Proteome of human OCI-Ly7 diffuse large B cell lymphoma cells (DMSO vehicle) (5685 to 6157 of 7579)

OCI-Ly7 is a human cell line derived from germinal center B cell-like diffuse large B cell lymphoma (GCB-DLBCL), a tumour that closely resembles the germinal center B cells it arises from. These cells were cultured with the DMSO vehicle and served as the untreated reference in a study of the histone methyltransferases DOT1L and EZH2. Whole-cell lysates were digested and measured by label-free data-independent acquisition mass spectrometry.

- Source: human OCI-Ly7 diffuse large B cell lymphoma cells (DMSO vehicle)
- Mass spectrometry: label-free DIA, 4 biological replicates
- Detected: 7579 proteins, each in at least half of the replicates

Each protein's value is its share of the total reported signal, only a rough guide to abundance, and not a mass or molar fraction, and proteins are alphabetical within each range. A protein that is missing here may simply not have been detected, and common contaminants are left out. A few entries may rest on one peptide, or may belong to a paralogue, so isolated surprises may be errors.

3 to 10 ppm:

- ABCA1
- ABCC11
- ABCG1
- ABHD16A
- ACBD5
- ACOT9
- ACP3
- AGGF1
- AGPAT1
- AGPAT3
- AIRIM
- AKAP11
- AKIRIN2
- AMPD3
- ANAPC4
- ANKRD11
- ANKRD36C/ANKRD36/ANKRD36B
- ANKRD54
- AP4B1
- ARL15
- ARMC9
- ARNT
- ARSA
- ATAT1
- ATG16L1
- ATG2A
- ATG4C
- ATP11B
- ATP23
- ATPAF1
- AVEN
- B3GNT2
- BCKDHB
- BCL7B
- BICRA
- BIRC2
- BLOC1S1
- BMP7
- BRD1
- BSPRY
- C8orf82
- C9orf72
- CANT1
- CCDC18
- CCDC32
- CCM2
- CCNC
- CD28
- CDC25B
- CDC26
- CENATAC
- CENPW
- CEP350
- CHKB
- CHM
- CLN3
- CLN5
- CNEP1R1
- COA1
- CORO2B
- COX11
- CROT
- CTDNEP1
- CTNNA1
- CTSH
- DAG1
- DCAF15
- DCAF4
- DCP2
- DDB2
- DDX11L8
- DEF8
- DENND1C
- DENND4B
- DENND4C
- DENND5B
- DHX35
- DNAJC16
- DNAJC30
- DNMT3A/DNMT3B
- DOLPP1
- DONSON
- DPH1
- DPH2
- DPP7
- DROSHA
- DTNB
- DUS4L
- DVL3
- E2F4
- EDEM1
- EEPD1
- ELP5
- EMC9
- EPC1
- EPN2
- FAM193A
- FAM20B
- FAM234B
- FAM83D
- FANCG
- FBH1
- FBXO21
- FBXO3
- FHIP2A
- FLVCR1
- FOXJ3
- GABPB2
- GASK1B
- GCC1
- GCFC2
- GCSH
- GGCX
- GGNBP2
- GID8
- GNPDA2
- GON4L/YY1AP1
- GPRIN1
- GRK6
- GTPBP2
- GTPBP8
- HECA
- HSPBAP1
- HYCC1
- IBTK
- ICAM1
- IMPA2
- INO80
- IP6K1
- IQCB1
- IQGAP3
- IRAK1
- ITGB1BP1
- ITPRID2
- JADE1/JADE2
- JMJD4
- JTB
- KAT14
- KCTD15
- KDM2B
- KDM4C
- KDM5A
- KDM5C/KDM5D
- KIAA0319L
- KLHL7
- KRIT1
- LDLRAP1
- LGALS9
- LIN9
- LIX1L
- LMBR1
- LMTK2
- LONP2
- LSM11
- LYSMD3
- MACO1
- MAD2L1BP
- MADD
- MAFK
- MANBA
- MAP3K1
- MAPKAPK5
- MBIP
- MCTP2
- METTL18
- METTL21A
- MGAT5
- MOCS3
- MRM2
- MROH1
- MRPL42
- MSRA
- MTFR1L
- MTRF1
- MYCBP
- NAGPA
- NARF
- NCOA6
- NDUFAF5
- NEK3
- NEK6
- NEU1
- NFATC3
- NFATC4
- NFIA
- NKIRAS2
- NOTCH2
- NR2C2
- NR2C2AP
- NSMAF
- NT5DC3
- NUDT22
- NXT2
- OFD1
- ORC1
- OSBPL2
- OXNAD1
- PACC1
- PACS1
- PANX1
- PARG
- PDK1/PDK2
- PEX12
- PGM2L1
- PGPEP1
- PHKG2
- PI15
- PIKFYVE
- PIP4P2
- PITPNC1
- PKN2
- PLBD2
- PLEKHO2
- PMM1
- PNKD
- POC5
- POGLUT1
- POLE2
- POLG2
- POLR3F
- PPP3R1
- PRSS21
- PTAFR
- PTCD2
- PTK7
- PTOV1
- PTRH1
- PWWP3A
- PYGO2
- R3HCC1
- RAB23
- RAB3IP
- RAD51C
- RAD54L2
- RC3H1/RC3H2
- RELCH
- RESF1
- RFXANK
- RIMKLB
- RIPK2
- RLF
- RPAP2
- RPS6KA5/RPS6KA4
- RRAS
- RTL5
- RUNX2
- RWDD3
- SCLT1
- SDHAF2
- SDHAF3
- SEPSECS
- SERINC3
- SHQ1
- SIL1
- SLAIN1
- SLC12A9
- SLC19A1
- SLC23A2
- SLC25A35
- SLC30A6
- SLC35A2
- SLC35F2
- SLC39A1
- SMARCA2
- SMCR8
- SMG5
- SNAPIN
- SNX8
- SPCS1
- SRD5A3
- SRR
- SRSF8
- SS18
- STK11IP
- STK25
- STX18
- SURF2
- TAB2
- TAF3
- TAF5L
- TBC1D17
- TEFM
- TEX30
- THAP11
- TMEM135
- TMEM161B
- TMEM167B
- TMEM208
- TMEM38A
- TMEM38B
- TMEM63A
- TNFRSF17
- TNFRSF21
- TNKS1BP1
- TNS3/TNS1/TNS2
- TPCN1
- TRAM2
- TRMU
- TSEN15
- TSPAN13/TSPAN31
- TSR3
- TSTD2
- TTC13
- TTC19
- TTC39C
- TXN2
- UBE2D2
- UBXN2B
- UGCG
- UGT8
- UHRF2
- USP33
- USP38
- UXT
- VGLL4
- VHL
- VPS37A
- VPS37C
- WDR13
- WDR25
- WDR47
- WDTC1
- WIPI2
- WWC3
- WWOX
- YBEY
- ZBTB2
- ZBTB21
- ZCCHC7
- ZCCHC9
- ZDHHC7
- ZFAND1
- ZMYM1
- ZNF184
- ZNF444
- ZNF460
- ZNF512B
- ZNF644
- ZNF91
- ZNHIT1

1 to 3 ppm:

- ABITRAM
- ACP5
- ALAS1
- APLF
- ASB3
- ASPH
- ATAD2B
- ATF2
- ATF6B
- ATP2B2
- B3GLCT
- BIRC3
- BNIP3L
- BORCS7
- BRCA2
- CADPS
- CBLB
- CCDC71L
- CDK16/CDK17/CDK18
- CDPF1
- CEBPB
- CEP20
- CEP57
- CERS4
- CHFR
- CLMN
- CNST
- COQ4
- COX16
- CTNNAL1
- DENND10/DENND10P1
- DENND6A
- DEPDC1B
- DPP8
- ENGASE
- FAM193B
- FBXO45
- FGD2
- GALNS
- GDAP2
- GPAM
- HEMK2
- HEXIM2
- HMGXB4
- HOXC4
- INO80C
- KDM6A
- KIF13B
- KIF18A
- KMT5A
- LHFPL2
- LIG4
- LIMK2
- LIN37
- LY9
- LZTFL1
- LZTR1
- MEF2A
- MGAT4B
- MINDY3
- MON1B
- MSRB2
- MUL1
- MZT2B
- NDFIP2
- NEDD4L
- NOCT
- NPRL3
- NUDT18
- OAS3
- PARP16
- PCCB
- PHF12
- PIK3CA
- PLOD3
- PRDM15
- PRR14
- PRR14L
- PTMS
- PUSL1
- PWWP2A
- PXMP4
- RAI1
- RAPGEF2
- RBL1
- RCHY1
- RILPL2
- SALL2
- SEL1L3
- SENP2
- SGSM3
- SIK2
- SLC16A7
- SLC27A5
- SLX4IP
- SNAPC1
- SNRNP48
- SPATS2L
- SPG11
- SPOP
- STK38L
- SUPT20H
- SUSD6
- TAF1C
- TAOK2
- TBC1D31
- TCF12
- TERF1
- TFDP1
- TIMM8A
- TJP2
- TLE1
- TLR7
- TMEM138
- TMEM243
- TMEM39A
- TMPPE
- TRANK1
- TRAPPC2/TRAPPC2B
- TTC31
- TTF1
- UBE3D
- USF1
- USP32
- USP37
- VAMP3
- VEZF1
- WDR45
- YJU2B
- ZDHHC17
- ZFP82
- ZFR
- ZSWIM8